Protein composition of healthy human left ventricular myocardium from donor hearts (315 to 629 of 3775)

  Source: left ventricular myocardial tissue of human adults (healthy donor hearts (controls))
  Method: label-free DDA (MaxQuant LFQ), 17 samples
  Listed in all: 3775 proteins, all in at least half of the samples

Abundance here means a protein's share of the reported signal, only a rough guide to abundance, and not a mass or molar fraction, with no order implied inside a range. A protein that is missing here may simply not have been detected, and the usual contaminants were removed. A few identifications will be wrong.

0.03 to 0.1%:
gene,name
AFG3L2,Mitochondrial inner membrane m-AAA protease component AFG3L2
ALDH7A1,Alpha-aminoadipic semialdehyde dehydrogenase
ANKRD2,Ankyrin repeat domain-containing protein 2
APCS,Serum amyloid P-component
ATP5ME,"ATP synthase F(0) complex subunit e, mitochondrial"
BCAT2,"Branched-chain-amino-acid aminotransferase, mitochondrial"
CFL1,Cofilin-1
COX6B1,Cytochrome c oxidase subunit 6B1
GANAB,Neutral alpha-glucosidase AB
GPD1L,Glycerol-3-phosphate dehydrogenase 1-like protein
GSTK1,Glutathione S-transferase kappa 1
HNRNPA2B1,Heterogeneous nuclear ribonucleoproteins A2/B1
IARS2,"Isoleucine--tRNA ligase, mitochondrial"
IGKC,Immunoglobulin kappa constant
LAMA5,Laminin subunit alpha-5
MAOA,Amine oxidase [flavin-containing] A
MCCC1,"Methylcrotonoyl-CoA carboxylase subunit alpha, mitochondrial"
MYH11,Myosin-11
NACA,"Nascent polypeptide-associated complex subunit alpha, muscle-specific form"
NDUFA6,NADH dehydrogenase [ubiquinone] 1 alpha subcomplex subunit 6
NDUFB8,"NADH dehydrogenase [ubiquinone] 1 beta subcomplex subunit 8, mitochondrial"
NES,Nestin
NIPSNAP3B,Protein NipSnap homolog 3B
PFN1,Profilin-1
PGAM1,Phosphoglycerate mutase 1
PLIN4,Perilipin-4
PRKAR1A,cAMP-dependent protein kinase type I-alpha regulatory subunit
PSAP,Prosaposin
PTGES2,Prostaglandin E synthase 2
SERPINA3,Alpha-1-antichymotrypsin
SPTB,"Spectrin beta chain, erythrocytic"
UNC45B,Protein unc-45 homolog B
UQCR10,Cytochrome b-c1 complex subunit 9
YWHAZ,14-3-3 protein zeta/delta

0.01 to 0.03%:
gene name,description
A2M,Alpha-2-macroglobulin
AASS,"Alpha-aminoadipic semialdehyde synthase, mitochondrial"
ABHD10,"Palmitoyl-protein thioesterase ABHD10, mitochondrial"
ACAD10,Acyl-CoA dehydrogenase family member 10
ACAD9,"Complex I assembly factor ACAD9, mitochondrial"
ACADSB,"Short/branched chain specific acyl-CoA dehydrogenase, mitochondrial"
ACOT13,Acyl-coenzyme A thioesterase 13
ACOT2,"Acyl-coenzyme A thioesterase 2, mitochondrial"
ACTR1A,Alpha-centractin
ADH1B/ADH1A,All-trans-retinol dehydrogenase [NAD(+)] ADH1B
ADH5,Alcohol dehydrogenase class-3
ADSS1,Adenylosuccinate synthetase isozyme 1
AGK,"Acylglycerol kinase, mitochondrial"
ALDH4A1,"Delta-1-pyrroline-5-carboxylate dehydrogenase, mitochondrial"
ALDH5A1,"Succinate-semialdehyde dehydrogenase, mitochondrial"
ALDH9A1,4-trimethylaminobutyraldehyde dehydrogenase
ANK3,Ankyrin-3
ANKRD1,Ankyrin repeat domain-containing protein 1
ANXA1,Annexin A1
ANXA11,Annexin A11
APOBEC2,C->U-editing enzyme APOBEC-2
APOO,MICOS complex subunit MIC26
APOOL,MICOS complex subunit MIC27
ARF1/ARF3,ADP-ribosylation factor 1
ARHGAP1,Rho GTPase-activating protein 1
ARL6IP5,PRA1 family protein 3
ATIC,Bifunctional purine biosynthesis protein ATIC
ATP1A1,Sodium/potassium-transporting ATPase subunit alpha-1
ATP1B1,Sodium/potassium-transporting ATPase subunit beta-1
BAG3,BAG family molecular chaperone regulator 3
BCKDHA,"2-oxoisovalerate dehydrogenase subunit alpha, mitochondrial"
BCS1L,Mitochondrial chaperone BCS1
BGN,Biglycan
BLVRB,Flavin reductase (NADPH)
C4B,Complement C4-B
CALM3/CALM2/CALM1,Calmodulin-3
CALR,Calreticulin
CALU,Calumenin
CAMK2B,Calcium/calmodulin-dependent protein kinase type II subunit beta
CAMK2D,Calcium/calmodulin-dependent protein kinase type II subunit delta
CAP2,Adenylyl cyclase-associated protein 2
CAPN1,Calpain-1 catalytic subunit
CAPNS1,Calpain small subunit 1
CAPZA2,F-actin-capping protein subunit alpha-2
CAPZB,F-actin-capping protein subunit beta
CAVIN2,Caveolae-associated protein 2
CCDC141,Coiled-coil domain-containing protein 141
CCT2,T-complex protein 1 subunit beta
CCT3,T-complex protein 1 subunit gamma
CCT4,T-complex protein 1 subunit delta
CCT5,T-complex protein 1 subunit epsilon
CCT6A,T-complex protein 1 subunit zeta
CCT8,T-complex protein 1 subunit theta
CD36,Platelet glycoprotein 4
CHCHD3,MICOS complex subunit MIC19
CLIC4,Chloride intracellular channel protein 4
CLU,Clusterin
CNDP2,Cytosolic non-specific dipeptidase
COL15A1,Collagen alpha-1(XV) chain
COL18A1,Collagen alpha-1(XVIII) chain
COL1A2,Collagen alpha-2(I) chain
COQ5,"2-methoxy-6-polyprenyl-1,4-benzoquinol methylase, mitochondrial"
COQ6,"Ubiquinone biosynthesis monooxygenase COQ6, mitochondrial"
COQ8A,"Atypical kinase COQ8A, mitochondrial"
COX6A2,"Cytochrome c oxidase subunit 6A2, mitochondrial"
COX7A2,"Cytochrome c oxidase subunit 7A2, mitochondrial"
CP,Ceruloplasmin
CPT2,"Carnitine O-palmitoyltransferase 2, mitochondrial"
CRYZ,Quinone oxidoreductase
CSTB,Cystatin-B
CTNNB1,Catenin beta-1
CTSB,Cathepsin B
DAG1,Dystroglycan 1
DCTN1,Dynactin subunit 1
DCTN2,Dynactin subunit 2
DCXR,L-xylulose reductase
DDT/DDTL,D-dopachrome decarboxylase
DDX1,ATP-dependent RNA helicase DDX1
DNM1L,Dynamin-1-like protein
DPYSL3,Dihydropyrimidinase-related protein 3
DSG2,Desmoglein-2
DSTN,Destrin
DUSP3,Dual specificity protein phosphatase 3
EEF1A1/EEF1A1P5,Elongation factor 1-alpha 1
EEF1D,Elongation factor 1-delta
EEF1G,Elongation factor 1-gamma
EHD1,EH domain-containing protein 1
EHD3,EH domain-containing protein 3
EHD4,EH domain-containing protein 4
EIF4A2,Eukaryotic initiation factor 4A-II
ESD,S-formylglutathione hydrolase
EZR,Ezrin
F13A1,Coagulation factor XIII A chain
FABP4,"Fatty acid-binding protein, adipocyte"
FABP5,Fatty acid-binding protein 5
FAM162A,Protein FAM162A
FBN1,Fibrillin-1
FERMT2,Fermitin family homolog 2
FGA,Fibrinogen alpha chain
FGB,Fibrinogen beta chain
FGG,Fibrinogen gamma chain
FIS1,Mitochondrial fission 1 protein
GBE1,"1,4-alpha-glucan-branching enzyme"
GC,Vitamin D-binding protein
GCDH,"Glutaryl-CoA dehydrogenase, mitochondrial"
GDI1,Rab GDP dissociation inhibitor alpha
GLO1,Lactoylglutathione lyase
GPX3,Glutathione peroxidase 3
GRHPR,Glyoxylate reductase/hydroxypyruvate reductase
GSTM2,Glutathione S-transferase Mu 2
GSTM3,Glutathione S-transferase Mu 3
GSTO1,Glutathione S-transferase omega-1
GYG1,Glycogenin-1
HHATL,Protein-cysteine N-palmitoyltransferase HHAT-like protein
HIBCH,"3-hydroxyisobutyryl-CoA hydrolase, mitochondrial"
HNRNPK,Heterogeneous nuclear ribonucleoprotein K
HNRNPM,
HNRNPU,Heterogeneous nuclear ribonucleoprotein U
HP,Haptoglobin
HPX,Hemopexin
HRC,Sarcoplasmic reticulum histidine-rich calcium-binding protein
HSD17B4,Peroxisomal multifunctional enzyme type 2
HSPA4,Heat shock 70 kDa protein 4
HSPA6,Heat shock 70 kDa protein 6
HSPB2,Heat shock protein beta-2
HSPE1,"10 kDa heat shock protein, mitochondrial"
IDH3G,"Isocitrate dehydrogenase [NAD] subunit gamma, mitochondrial"
IGHA1,Immunoglobulin heavy constant alpha 1
IGHG2,Immunoglobulin heavy constant gamma 2
ILK,Scaffold protein ILK
ILVBL,2-hydroxyacyl-CoA lyase 2
IPO5,Importin-5
IQGAP1,Ras GTPase-activating-like protein IQGAP1
ISOC1,Isochorismatase domain-containing protein 1
ITGA7,Integrin alpha-7
ITGB1,Integrin beta-1
ITIH1,Inter-alpha-trypsin inhibitor heavy chain H1
ITIH2,Inter-alpha-trypsin inhibitor heavy chain H2
IVD,"Isovaleryl-CoA dehydrogenase, mitochondrial"
KGD4,Alpha-ketoglutarate dehydrogenase component 4
KPNB1,Importin subunit beta-1
KTN1,Kinectin
LACTB,"Serine beta-lactamase-like protein LACTB, mitochondrial"
LAMA4,Laminin subunit alpha-4
LAP3,Cytosol aminopeptidase
LETM1,Mitochondrial proton/calcium exchanger protein
LGALS3,Galectin-3
LGALS3BP,Galectin-3-binding protein
LTA4H,Leukotriene A-4 hydrolase
MACROH2A1,Core histone macro-H2A.1
ME2,"NAD-dependent malic enzyme, mitochondrial"
ME3,"NADP-dependent malic enzyme, mitochondrial"
MLIP,Muscular LMNA-interacting protein
MLYCD,"Malonyl-CoA decarboxylase, mitochondrial"
MMUT,"Methylmalonyl-CoA mutase, mitochondrial"
MOB4,MOB-like protein phocein
MPC1,Mitochondrial pyruvate carrier 1
MPC2,Mitochondrial pyruvate carrier 2
MRPL27,Large ribosomal subunit protein bL27m
MT-ATP6,ATP synthase F(0) complex subunit a
MT-CO1,Cytochrome c oxidase subunit 1
MT-ND1,NADH-ubiquinone oxidoreductase chain 1
MT-ND4,NADH-ubiquinone oxidoreductase chain 4
MT-ND5,NADH-ubiquinone oxidoreductase chain 5
MTCH2,Mitochondrial carrier homolog 2
MTHFD1,"C-1-tetrahydrofolate synthase, cytoplasmic"
MTX2,Metaxin-2
MYH10,Myosin-10
MYH14,Myosin-14
MYL12A,Myosin regulatory light chain 12A
MYL6,Myosin light polypeptide 6
MYO1C,Unconventional myosin-Ic
NAMPT,Nicotinamide phosphoribosyltransferase
NAXE,NAD(P)H-hydrate epimerase
NDRG2,Protein NDRG2
NDRG4,Protein NDRG4
NDUFA11,NADH dehydrogenase [ubiquinone] 1 alpha subcomplex subunit 11
NDUFA2,NADH dehydrogenase [ubiquinone] 1 alpha subcomplex subunit 2
NDUFA3,NADH dehydrogenase [ubiquinone] 1 alpha subcomplex subunit 3
NDUFA7,NADH dehydrogenase [ubiquinone] 1 alpha subcomplex subunit 7
NDUFB1,NADH dehydrogenase [ubiquinone] 1 beta subcomplex subunit 1
NDUFB11,"NADH dehydrogenase [ubiquinone] 1 beta subcomplex subunit 11, mitochondrial"
NDUFB3,NADH dehydrogenase [ubiquinone] 1 beta subcomplex subunit 3
NDUFB5,"NADH dehydrogenase [ubiquinone] 1 beta subcomplex subunit 5, mitochondrial"
NDUFB6,NADH dehydrogenase [ubiquinone] 1 beta subcomplex subunit 6
NDUFC2/NDUFC2-KCTD14,NADH dehydrogenase [ubiquinone] 1 subunit C2
NDUFS5,NADH dehydrogenase [ubiquinone] iron-sulfur protein 5
NDUFS6,"NADH dehydrogenase [ubiquinone] iron-sulfur protein 6, mitochondrial"
NDUFS7,"NADH dehydrogenase [ubiquinone] iron-sulfur protein 7, mitochondrial"
NIBAN1,Protein Niban 1
NIPSNAP3A,Protein NipSnap homolog 3A
NME2,Nucleoside diphosphate kinase B
NPM1,Nucleophosmin
OLA1,Obg-like ATPase 1
ORM1,Alpha-1-acid glycoprotein 1
ORM2,Alpha-1-acid glycoprotein 2
PALLD,Palladin
PCCA,"Propionyl-CoA carboxylase alpha chain, mitochondrial"
PCCB,"Propionyl-CoA carboxylase beta chain, mitochondrial"
PCMT1,Protein-L-isoaspartate(D-aspartate) O-methyltransferase
PCYOX1,Prenylcysteine oxidase 1
PDCD6IP,Programmed cell death 6-interacting protein
PDIA6,Protein disulfide-isomerase A6
PDLIM3,PDZ and LIM domain protein 3
PHPT1,14 kDa phosphohistidine phosphatase
POSTN,Periostin
PPA2,"Inorganic pyrophosphatase 2, mitochondrial"
PPP1CB,Serine/threonine-protein phosphatase PP1-beta catalytic subunit
PPP1R12B,Protein phosphatase 1 regulatory subunit 12B
PRELP,Prolargin
PRKACA,cAMP-dependent protein kinase catalytic subunit alpha
PRKAR2A,cAMP-dependent protein kinase type II-alpha regulatory subunit
PSMD2,26S proteasome non-ATPase regulatory subunit 2
PSME1,Proteasome activator complex subunit 1
PTGR2,Prostaglandin reductase 2
QDPR,Dihydropteridine reductase
RAB1B,Ras-related protein Rab-1B
RAB2A,Ras-related protein Rab-2A
RAB7A,Ras-related protein Rab-7a
RAN,GTP-binding nuclear protein Ran
RAP1A,Ras-related protein Rap-1A
RBM3,RNA-binding protein 3
RNH1,Ribonuclease inhibitor
RPLP0/RPLP0P6,Large ribosomal subunit protein uL10
RPLP2,Large ribosomal subunit protein P2
RPN1,Dolichyl-diphosphooligosaccharide--protein glycosyltransferase subunit 1
RPN2,Dolichyl-diphosphooligosaccharide--protein glycosyltransferase subunit 2
RPS3,Small ribosomal subunit protein uS3
RPS7,Small ribosomal subunit protein eS7
RPS9,Small ribosomal subunit protein uS4
RPSA,Small ribosomal subunit protein uS2
RSU1,Ras suppressor protein 1
RTCB,RNA-splicing ligase RtcB homolog
S100A6,Protein S100-A6
SCCPDH,Saccharopine dehydrogenase-like oxidoreductase
SDHC,"Succinate dehydrogenase cytochrome b560 subunit, mitochondrial"
SELENBP1,Methanethiol oxidase
SERPINB6,Serpin B6
SERPINC1,Antithrombin-III
SGCD,Delta-sarcoglycan
SGCG,Gamma-sarcoglycan
SIAE,Sialate O-acetylesterase
SLC25A13,"Electrogenic aspartate/glutamate antiporter SLC25A13, mitochondrial"
SLC25A20,Mitochondrial carnitine/acylcarnitine carrier protein
SLC25A5,ADP/ATP translocase 2
SLC25A6,ADP/ATP translocase 3
SLMAP,Sarcolemmal membrane-associated protein
SMPX,Small muscular protein
SNTA1,Alpha-1-syntrophin
SPR,Sepiapterin reductase
SRGAP2/SRGAP2B/SRGAP2C,SLIT-ROBO Rho GTPase-activating protein 2
ST13/ST13P5,Hsc70-interacting protein
STIP1,Stress-induced-phosphoprotein 1
STOML2,"Stomatin-like protein 2, mitochondrial"
SYNPO,Synaptopodin
SYNPO2,Synaptopodin-2
TAGLN,Transgelin
TAGLN2,Transgelin-2
TCAP,Telethonin
TCP1,T-complex protein 1 subunit alpha
TGFBI,Transforming growth factor-beta-induced protein ig-h3
TINAGL1,Tubulointerstitial nephritis antigen-like
TNS1,Tensin-1
TNXB,Tenascin XB
TRAP1,"Heat shock protein 75 kDa, mitochondrial"
TST,Thiosulfate sulfurtransferase
TUBA4A,Tubulin alpha-4A chain
TUBA8,Tubulin alpha-8 chain
TUBB,Tubulin beta chain
TUBB2B,Tubulin beta-2B chain
TUBB6,Tubulin beta-6 chain
TXN,Thioredoxin
UBE2N/UBE2NL,Ubiquitin-conjugating enzyme E2 N
UBE2V1,Ubiquitin-conjugating enzyme E2 variant 1
UQCRQ,Cytochrome b-c1 complex subunit 8
VAPA,Vesicle-associated membrane protein-associated protein A
VTN,Vitronectin
WARS1,"Tryptophan--tRNA ligase, cytoplasmic"
WDR1,WD repeat-containing protein 1
XRCC5,X-ray repair cross-complementing protein 5
YWHAG,14-3-3 protein gamma